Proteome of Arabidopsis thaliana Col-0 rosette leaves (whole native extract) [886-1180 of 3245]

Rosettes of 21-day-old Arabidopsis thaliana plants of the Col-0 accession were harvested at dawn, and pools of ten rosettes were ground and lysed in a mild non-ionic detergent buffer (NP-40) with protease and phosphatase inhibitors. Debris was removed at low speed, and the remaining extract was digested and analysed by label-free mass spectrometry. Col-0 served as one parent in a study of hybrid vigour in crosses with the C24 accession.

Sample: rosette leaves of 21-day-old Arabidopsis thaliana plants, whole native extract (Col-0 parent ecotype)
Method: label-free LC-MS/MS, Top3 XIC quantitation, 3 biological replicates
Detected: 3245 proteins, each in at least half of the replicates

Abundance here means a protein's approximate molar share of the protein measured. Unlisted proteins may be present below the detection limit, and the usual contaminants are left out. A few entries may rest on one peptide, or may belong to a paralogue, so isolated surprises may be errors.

RER4 (Protein RETICULATA-RELATED 4, chloroplastic): 80 ppm
AAE7 (Acetate/butyrate--CoA ligase AAE7, peroxisomal): 80 ppm
CALS10 (Callose synthase 10): 79 ppm
TIP1-1 (Aquaporin TIP1-1): 79 ppm
RPL37AC (Large ribosomal subunit protein eL43y): 79 ppm
IDH5 (Isocitrate dehydrogenase [NAD] catalytic subunit 5, mitochondrial): 79 ppm
RPL36A (Large ribosomal subunit protein eL36z): 79 ppm
NADP-ME2 (NADP-dependent malic enzyme 2): 78 ppm
NRP1 (Nodulin-related protein 1): 78 ppm
SPDSYN1 (Spermidine synthase 1): 78 ppm
At1g26850 (Probable methyltransferase PMT2): 78 ppm
ndhN (NAD(P)H-quinone oxidoreductase subunit N, chloroplastic): 78 ppm
CHL (Chloroplastic lipocalin): 78 ppm
PIP2-7 (Aquaporin PIP2-7): 78 ppm
CSI1 (Protein CELLULOSE SYNTHASE INTERACTIVE 1): 77 ppm
RBP45B (Polyadenylate-binding protein RBP45B): 77 ppm
STR11 (Rhodanese-like domain-containing protein 11, chloroplastic): 77 ppm
RPL34B (Large ribosomal subunit protein eL34y): 77 ppm
SPS1 (Sucrose-phosphate synthase 1): 77 ppm
COX6B-1 (Cytochrome c oxidase subunit 6b-1): 77 ppm
At1g75040 (Pathogenesis-related protein 5): 76 ppm
PPC1 (Phosphoenolpyruvate carboxylase 1): 76 ppm
MLP43 (MLP-like protein 43): 76 ppm
At1g66430 (Probable fructokinase-6, chloroplastic): 75 ppm
At1g78830 (EP1-like glycoprotein 2): 75 ppm
RPL28C (Large ribosomal subunit protein eL28y): 75 ppm
NMT2 (Phosphoethanolamine N-methyltransferase 2): 75 ppm
DJA6 (Chaperone protein dnaJ A6, chloroplastic): 75 ppm
At5g08300 (Succinate--CoA ligase [ADP-forming] subunit alpha-1, mitochondrial): 74 ppm
UGD2 (UDP-glucose 6-dehydrogenase 2): 74 ppm
AHA11 (ATPase 11, plasma membrane-type): 74 ppm
At3g49470 (Nascent polypeptide-associated complex subunit alpha-like protein 2): 74 ppm
FLA2 (Fasciclin-like arabinogalactan protein 2): 74 ppm
At5g13850 (Nascent polypeptide-associated complex subunit alpha-like protein 3): 74 ppm
GRXC4 (Glutaredoxin-C4): 74 ppm
UCR1-2 (Cytochrome b-c1 complex subunit Rieske-2, mitochondrial): 73 ppm
LIL3.2 (Light-harvesting complex-like protein 3 isotype 2, chloroplastic): 73 ppm
At1g32220 (Uncharacterized protein At1g32220, chloroplastic): 73 ppm
RPL10C (Large ribosomal subunit protein uL16x): 73 ppm
PHOT2 (Phototropin-2): 73 ppm
NAD7 (NADH dehydrogenase [ubiquinone] iron-sulfur protein 2): 73 ppm
ACR12 (ACT domain-containing protein ACR12): 73 ppm
rps11 (Small ribosomal subunit protein uS11c): 73 ppm
RPS7A (Small ribosomal subunit protein eS7z): 73 ppm
UGT89C1 (Flavonol 7-O-rhamnosyltransferase): 73 ppm
STR16 (Thiosulfate sulfurtransferase 16, chloroplastic): 72 ppm
PATL4 (Patellin-4): 72 ppm
RBG2 (Glycine-rich RNA-binding protein 2, mitochondrial): 72 ppm
DEGP8 (Protease Do-like 8, chloroplastic): 72 ppm
CPK3 (Calcium-dependent protein kinase 3): 72 ppm
FTSH8 (ATP-dependent zinc metalloprotease FTSH 8, chloroplastic): 72 ppm
SFR2 (Galactolipid galactosyltransferase SFR2, chloroplastic): 72 ppm
PNSL3 (Photosynthetic NDH subunit of lumenal location 3, chloroplastic): 72 ppm
At1g24360 (3-oxoacyl-[acyl-carrier-protein] reductase, chloroplastic): 72 ppm
EIF2B (Eukaryotic translation initiation factor 2 subunit beta): 72 ppm
GRXS16 (Bifunctional monothiol glutaredoxin-S16, chloroplastic): 72 ppm
At5g06060 (Tropinone reductase homolog At5g06060): 71 ppm
At2g31390 (Probable fructokinase-1): 71 ppm
PNP1 (Polyribonucleotide nucleotidyltransferase 1, chloroplastic): 71 ppm
AKHSDH2 (Bifunctional aspartokinase/homoserine dehydrogenase 2, chloroplastic): 71 ppm
BCAT4 (Methionine aminotransferase BCAT4): 71 ppm
clpP1 (Chloroplastic ATP-dependent Clp protease proteolytic subunit 1): 71 ppm
PETE (Plastocyanin minor isoform, chloroplastic): 70 ppm
OVA3 (Glutamate--tRNA ligase, chloroplastic/mitochondrial): 70 ppm
At1g62640 (Beta-ketoacyl-[acyl-carrier-protein] synthase III, chloroplastic): 69 ppm
At4g29670 (Thioredoxin-like 2-2, chloroplastic): 69 ppm
At1g73230 (Nascent polypeptide-associated complex subunit beta): 69 ppm
OASC (Cysteine synthase, mitochondrial): 69 ppm
At2g40290 (Eukaryotic translation initiation factor 2 subunit alpha homolog): 69 ppm
RPS13B (Small ribosomal subunit protein uS15y): 69 ppm
CPN60B2 (Chaperonin 60 subunit beta 2, chloroplastic): 69 ppm
PHB3 (Prohibitin-3, mitochondrial): 68 ppm
PGL3 (6-phosphogluconolactonase 3, chloroplastic): 68 ppm
RNJ (Ribonuclease J): 68 ppm
CYN (Cyanate hydratase): 68 ppm
FTSZ1 (Cell division protein FtsZ homolog 1, chloroplastic): 67 ppm
At5g35170 (Adenylate kinase 5, chloroplastic): 67 ppm
At1g66100 (Probable thionin-2.4): 67 ppm
DBP (Remorin): 67 ppm
NLP3 (Omega-amidase, chloroplastic): 67 ppm
CGR2 (Probable pectin methylesterase CGR2): 67 ppm
FUM1 (Fumarate hydratase 1, mitochondrial): 67 ppm
At5g16400 (Thioredoxin F2, chloroplastic): 67 ppm
CBR1 (NADH--cytochrome b5 reductase 1): 67 ppm
At4g39280 (Phenylalanine--tRNA ligase alpha subunit, cytoplasmic): 67 ppm
PUMP1 (Mitochondrial uncoupling protein 1): 66 ppm
GDI2 (Guanosine nucleotide diphosphate dissociation inhibitor 2): 66 ppm
RACK1A (Small ribosomal subunit protein RACK1z): 66 ppm
RH11 (DEAD-box ATP-dependent RNA helicase 11): 66 ppm
GSTT1 (Glutathione S-transferase T1): 66 ppm
At2g20760 (Clathrin light chain 1): 66 ppm
RPL32B (Large ribosomal subunit protein eL32y): 66 ppm
RPS26C (Small ribosomal subunit protein eS26x): 66 ppm
CYP37 (Peptidyl-prolyl cis-trans isomerase CYP37, chloroplastic): 65 ppm
At5g10920 (Argininosuccinate lyase, chloroplastic): 65 ppm
GDI1 (Guanosine nucleotide diphosphate dissociation inhibitor 1): 65 ppm
At2g37990 (Ribosome biogenesis regulatory protein homolog): 65 ppm
PATL2 (Patellin-2): 64 ppm
G6PD5 (Glucose-6-phosphate 1-dehydrogenase 5, cytoplasmic): 64 ppm
KIN14A (Kinesin-like protein KIN-14A): 64 ppm
SBT1.7 (Subtilisin-like protease SBT1.7): 64 ppm
ZEP (Zeaxanthin epoxidase, chloroplastic): 64 ppm
At3g24170 (Glutathione reductase, cytosolic): 64 ppm
APR2 (5'-adenylylsulfate reductase 2, chloroplastic): 64 ppm
RTNLB1 (Reticulon-like protein B1): 64 ppm
At4g09670 (Uncharacterized oxidoreductase At4g09670): 64 ppm
PRF1 (Profilin-1): 64 ppm
ALDH10A8 (Aminoaldehyde dehydrogenase ALDH10A8, chloroplastic): 63 ppm
RPL28 (Large ribosomal subunit protein bL28c): 63 ppm
PHOT1 (Phototropin-1): 63 ppm
At1g78850 (EP1-like glycoprotein 3): 63 ppm
SOT16 (Cytosolic sulfotransferase 16): 63 ppm
TAP46 (PP2A regulatory subunit TAP46): 63 ppm
SPDSYN2 (Spermidine synthase 2): 63 ppm
MAM1 (Methylthioalkylmalate synthase 1, chloroplastic): 62 ppm
EMB1027 (Arginine--tRNA ligase, chloroplastic/mitochondrial): 62 ppm
PYG7 (Tetratricopeptide repeat domain-containing protein PYG7, chloroplastic): 62 ppm
PCK1 (Phosphoenolpyruvate carboxykinase (ATP) 1): 62 ppm
At4g28440 (Uncharacterized protein At4g28440): 62 ppm
FAD6 (Omega-6 fatty acid desaturase, chloroplastic): 62 ppm
PPC3-1.2 (Probable protein phosphatase 2C 20): 62 ppm
VAMP722 (Vesicle-associated membrane protein 722): 61 ppm
FRL5 (FRIGIDA-like protein 5): 61 ppm
ZDS1 (Zeta-carotene desaturase, chloroplastic/chromoplastic): 61 ppm
HOP1 (Hsp70-Hsp90 organizing protein 1): 61 ppm
PNSL4 (Photosynthetic NDH subunit of lumenal location 4, chloroplastic): 60 ppm
PAP1 (Probable plastid-lipid-associated protein 1, chloroplastic): 60 ppm
RPS3A (Small ribosomal subunit protein uS3z): 60 ppm
At5g11770 (NADH dehydrogenase [ubiquinone] iron-sulfur protein 7, mitochondrial): 60 ppm
RPS13A (Small ribosomal subunit protein uS15z): 60 ppm
AKHSDH1 (Bifunctional aspartokinase/homoserine dehydrogenase 1, chloroplastic): 60 ppm
FAD7 (sn-2 acyl-lipid omega-3 desaturase (ferredoxin), chloroplastic): 60 ppm
RPS25B (Small ribosomal subunit protein eS25y): 60 ppm
rpoB (DNA-directed RNA polymerase subunit beta): 60 ppm
At1g29470 (Probable methyltransferase PMT24): 60 ppm
At3g28300 (UPF0496 protein At3g28300): 60 ppm
PLSP1 (Chloroplast processing peptidase): 60 ppm
MSRB1 (Peptide methionine sulfoxide reductase B1, chloroplastic): 60 ppm
At4g29120 (Probable 3-hydroxyisobutyrate dehydrogenase-like 1, mitochondrial): 60 ppm
PFP-BETA1 (Pyrophosphate--fructose 6-phosphate 1-phosphotransferase subunit beta 1): 59 ppm
EMB2247 (Valine--tRNA ligase, chloroplastic/mitochondrial 2): 59 ppm
At5g52970 (Thylakoid lumenal 15.0 kDa protein 2, chloroplastic): 59 ppm
PAA1 (Proteasome subunit alpha type-6-A): 59 ppm
BIG5 (Brefeldin A-inhibited guanine nucleotide-exchange protein 5): 59 ppm
RPP1A (Large ribosomal subunit protein P1w): 59 ppm
HISN8 (Histidinol dehydrogenase, chloroplastic): 58 ppm
MDAR2 (Monodehydroascorbate reductase 2): 58 ppm
At1g02150 (Pentatricopeptide repeat-containing protein At1g02150): 58 ppm
SYP71 (Syntaxin-71): 58 ppm
ALDH3F1 (Aldehyde dehydrogenase family 3 member F1): 58 ppm
CYP19-3 (Peptidyl-prolyl cis-trans isomerase CYP19-3): 58 ppm
SUFE1 (SufE-like protein 1, chloroplastic/mitochondrial): 57 ppm
CCD1 (Carotenoid 9,10(9',10')-cleavage dioxygenase 1): 57 ppm
VCS (Enhancer of mRNA-decapping protein 4): 57 ppm
PLGG1 (Plastidal glycolate/glycerate translocator 1, chloroplastic): 57 ppm
RPL7AA (Large ribosomal subunit protein eL8z): 57 ppm
GBSS1 (Granule-bound starch synthase 1, chloroplastic/amyloplastic): 57 ppm
ML3 (MD-2-related lipid-recognition protein 3): 57 ppm
ALS (Acetolactate synthase, chloroplastic): 57 ppm
RPS11C (Small ribosomal subunit protein uS17x): 57 ppm
IMPA2 (Importin subunit alpha-2): 56 ppm
TOC33 (Translocase of chloroplast 33, chloroplastic): 56 ppm
At4g18030 (Probable methyltransferase PMT14): 56 ppm
UGT74B1 (UDP-glycosyltransferase 74B1): 56 ppm
MUR1 (GDP-mannose 4,6 dehydratase 2): 56 ppm
At1g75280 (Isoflavone reductase homolog P3): 56 ppm
PPD4 (PsbP domain-containing protein 4, chloroplastic): 56 ppm
LTP2 (Non-specific lipid-transfer protein 2): 55 ppm
RPS19A (Small ribosomal subunit protein eS19z): 55 ppm
FRO1 (NADH dehydrogenase [ubiquinone] iron-sulfur protein 4, mitochondrial): 55 ppm
At2g33255 (Haloacid dehalogenase-like hydrolase domain-containing protein At2g33255): 55 ppm
Y3IP1 (Ycf3-interacting protein 1, chloroplastic): 55 ppm
NAD9 (NADH dehydrogenase [ubiquinone] iron-sulfur protein 3): 55 ppm
PAP4 (Probable plastid-lipid-associated protein 4, chloroplastic): 55 ppm
At3g12260 (NADH dehydrogenase [ubiquinone] 1 alpha subcomplex subunit 6): 55 ppm
OVA1 (Methionine--tRNA ligase, chloroplastic/mitochondrial): 55 ppm
FSD3 (Superoxide dismutase [Fe] 3, chloroplastic): 54 ppm
P67 (Pentatricopeptide repeat-containing protein At4g16390, chloroplastic): 54 ppm
XK2 (Xylulose kinase 2): 54 ppm
TIF3K1 (Eukaryotic translation initiation factor 3 subunit K): 54 ppm
CBF5 (H/ACA ribonucleoprotein complex subunit 4): 54 ppm
NAD-ME1 (NAD-dependent malic enzyme 1, mitochondrial): 54 ppm
ENODL14 (Early nodulin-like protein 14): 54 ppm
SMT2 (24-methylenesterol C-methyltransferase 2): 54 ppm
TFCA (Tubulin-folding cofactor A): 54 ppm
PFP-BETA2 (Pyrophosphate--fructose 6-phosphate 1-phosphotransferase subunit beta 2): 54 ppm
IQM3 (IQ domain-containing protein IQM3): 54 ppm
STR4A (Rhodanese-like domain-containing protein 4A, chloroplastic): 54 ppm
HOP2 (Hsp70-Hsp90 organizing protein 2): 54 ppm
PAT1 (Anthranilate phosphoribosyltransferase, chloroplastic): 54 ppm
CPP1 (Protein CHAPERONE-LIKE PROTEIN OF POR1, chloroplastic): 54 ppm
FTSH1 (ATP-dependent zinc metalloprotease FTSH 1, chloroplastic): 54 ppm
RPN5A (26S proteasome non-ATPase regulatory subunit 12 homolog A): 53 ppm
CIB22 (NADH dehydrogenase [ubiquinone] 1 beta subcomplex subunit 9): 53 ppm
At1g72550 (Phenylalanine--tRNA ligase beta subunit, cytoplasmic): 53 ppm
CSP2 (Cold shock protein 2): 53 ppm
TMN1 (Transmembrane 9 superfamily member 1): 53 ppm
ACLA-1 (ATP-citrate synthase alpha chain protein 1): 53 ppm
SCPL8 (Serine carboxypeptidase-like 8): 53 ppm
PNSB2 (Photosynthetic NDH subunit of subcomplex B 2, chloroplastic): 53 ppm
ndhI (NAD(P)H-quinone oxidoreductase subunit I, chloroplastic): 53 ppm
PDCB1 (PLASMODESMATA CALLOSE-BINDING PROTEIN 1): 53 ppm
BAM1 (Beta-amylase 1, chloroplastic): 53 ppm
SEC221 (25.3 kDa vesicle transport protein SEC22-1): 52 ppm
DSP4 (Phosphoglucan phosphatase DSP4, chloroplastic): 52 ppm
RGP1 (UDP-arabinopyranose mutase 1): 52 ppm
RPS27D (Small ribosomal subunit protein eS27w): 52 ppm
CHI1 (Chalcone--flavanone isomerase 1): 52 ppm
PAL3 (Phenylalanine ammonia-lyase 3): 52 ppm
DVR (Divinyl chlorophyllide a 8-vinyl-reductase, chloroplastic): 52 ppm
ILA (Protein ILITYHIA): 52 ppm
PRP8A (Pre-mRNA-processing-splicing factor 8A): 52 ppm
MAP1B (Methionine aminopeptidase 1B, chloroplastic): 52 ppm
PHB6 (Prohibitin-6, mitochondrial): 51 ppm
SKU5 (Monocopper oxidase-like protein SKU5): 51 ppm
EMB3004 (Bifunctional 3-dehydroquinate dehydratase/shikimate dehydrogenase, chloroplastic): 51 ppm
ARD3 (Acireductone dioxygenase 3): 51 ppm
SDH5 (Succinate dehydrogenase subunit 5, mitochondrial): 51 ppm
GRF7 (14-3-3-like protein GF14 nu): 51 ppm
LYSA2 (Diaminopimelate decarboxylase 2, chloroplastic): 51 ppm
BCAT3 (Branched-chain-amino-acid aminotransferase 3, chloroplastic): 51 ppm
TIF3H1 (Eukaryotic translation initiation factor 3 subunit H): 50 ppm
UBP6 (Ubiquitin carboxyl-terminal hydrolase 6): 50 ppm
ABCF1 (ABC transporter F family member 1): 50 ppm
BAM2 (Beta-amylase 2, chloroplastic): 50 ppm
PBA1 (Proteasome subunit beta type-6): 50 ppm
At1g80270 (Pentatricopeptide repeat-containing protein At1g80270, mitochondrial): 50 ppm
CYC1-2 (Cytochrome c1 2, heme protein, mitochondrial): 50 ppm
PMDH1 (Malate dehydrogenase 1, peroxisomal): 50 ppm
OVA2 (Isoleucine--tRNA ligase, chloroplastic/mitochondrial): 50 ppm
ABCI7 (Protein ABCI7, chloroplastic): 49 ppm
At4g15545 (Uncharacterized protein At4g15545): 49 ppm
ACC1 (Acetyl-CoA carboxylase 1): 49 ppm
At4g17560 (Large ribosomal subunit protein bL19cz): 49 ppm
PSAK (Photosystem I reaction center subunit psaK, chloroplastic): 49 ppm
NUDT3 (Nudix hydrolase 3): 49 ppm
DAPB1 (4-hydroxy-tetrahydrodipicolinate reductase 1, chloroplastic): 49 ppm
IDH1 (Isocitrate dehydrogenase [NAD] regulatory subunit 1, mitochondrial): 49 ppm
RGGA (RGG repeats nuclear RNA binding protein A): 49 ppm
RPP1C (Large ribosomal subunit protein P1y): 49 ppm
At2g05830 (Methylthioribose-1-phosphate isomerase): 49 ppm
At4g33500 (Probable protein phosphatase 2C 62): 49 ppm
KLCR1 (Protein KINESIN LIGHT CHAIN-RELATED 1): 48 ppm
NAGK (Acetylglutamate kinase, chloroplastic): 48 ppm
ALDH5F1 (Succinate-semialdehyde dehydrogenase, mitochondrial): 48 ppm
At5g47890 (NADH dehydrogenase [ubiquinone] 1 alpha subcomplex subunit 2): 48 ppm
FAP1 (Fatty-acid-binding protein 1): 48 ppm
PBP1 (PYK10-binding protein 1): 48 ppm
SUMO2 (Small ubiquitin-related modifier 2): 48 ppm
APT1 (Adenine phosphoribosyltransferase 1, chloroplastic): 48 ppm
HCF164 (Thioredoxin-like protein HCF164, chloroplastic): 48 ppm
RPS7B (Small ribosomal subunit protein eS7y): 48 ppm
At2g21160 (Translocon-associated protein subunit alpha): 48 ppm
HSP70-15 (Heat shock 70 kDa protein 15): 47 ppm
EIF4G (Eukaryotic translation initiation factor 4G): 47 ppm
RABB1C (Ras-related protein RABB1c): 47 ppm
At5g14590 (Isocitrate dehydrogenase [NADP], chloroplastic/mitochondrial): 47 ppm
BIP1 (Heat shock 70 kDa protein BIP1): 47 ppm
ycf4 (Photosystem I assembly protein Ycf4): 47 ppm
XYL1 (Alpha-xylosidase 1): 47 ppm
At5g46580 (Pentatricopeptide repeat-containing protein At5g46580, chloroplastic): 47 ppm
PLAT1 (PLAT domain-containing protein 1): 47 ppm
DXS (1-deoxy-D-xylulose-5-phosphate synthase, chloroplastic): 47 ppm
TUBA6 (Tubulin alpha-6 chain): 47 ppm
PER12 (Peroxidase 12): 46 ppm
SOT18 (Cytosolic sulfotransferase 18): 46 ppm
EIF4A3 (Eukaryotic initiation factor 4A-III homolog): 46 ppm
HSP90-2 (Heat shock protein 90-2): 46 ppm
PK (Pyridoxal kinase): 46 ppm
TUBA2 (Tubulin alpha-2 chain): 46 ppm
PRA1B2 (PRA1 family protein B2): 46 ppm
STN7 (Serine/threonine-protein kinase STN7, chloroplastic): 46 ppm
ACT1 (Actin-1): 46 ppm
At2g35010 (Thioredoxin O1, mitochondrial): 46 ppm
IGPS (Indole-3-glycerol phosphate synthase, chloroplastic): 46 ppm
SGT1B (Protein SGT1 homolog B): 46 ppm
PRS4 (Ribose-phosphate pyrophosphokinase 4): 46 ppm
GDPDL4 (Glycerophosphodiester phosphodiesterase GDPDL4): 45 ppm
HP30-1 (Chloroplastic import inner membrane translocase subunit HP30-1): 45 ppm
VLN2 (Villin-2): 45 ppm
ACO4 (1-aminocyclopropane-1-carboxylate oxidase 4): 45 ppm
PMI1 (Protein PLASTID MOVEMENT IMPAIRED 1): 45 ppm
AHA3 (ATPase 3, plasma membrane-type): 45 ppm
ACS (Acetyl-coenzyme A synthetase, chloroplastic/glyoxysomal): 45 ppm
PBE1 (Proteasome subunit beta type-5-A): 45 ppm
At4g11175 (Translation initiation factor IF-1, chloroplastic): 45 ppm
EIF4B2 (Eukaryotic translation initiation factor 4B2): 45 ppm
Mge2 (GrpE protein homolog 2, mitochondrial): 45 ppm
RPL13AD (Large ribosomal subunit protein uL13w): 45 ppm
At1g61730 (Probable transcription factor At1g61730): 45 ppm
DRP2A (Dynamin-2A): 45 ppm
CYOP (Probable cytosolic oligopeptidase A): 44 ppm
CYTB5-C (Cytochrome B5 isoform C): 44 ppm
CYP73A5 (Trans-cinnamate 4-monooxygenase): 44 ppm
NEET (CDGSH iron-sulfur domain-containing protein NEET): 44 ppm